## U6 snRNA-associated Sm-like protein LSm6, putative (PF3D7_1325000) in Plasmodium falciparum

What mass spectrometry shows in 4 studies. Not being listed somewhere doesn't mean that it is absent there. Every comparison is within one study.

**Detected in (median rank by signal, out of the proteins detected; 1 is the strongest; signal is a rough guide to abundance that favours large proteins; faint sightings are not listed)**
  asexual blood stage (Plasmodium falciparum with Homo sapiens); rank 370 of 5900 (1 study)
  cultured cells (Plasmodium falciparum with Homo sapiens); rank 440 of 2500 (1 study)
  gametocytes; rank 1300 of 4300 (1 study)
  cultured cells; rank 1500 of 3800 (2 studies, 940 to 2100)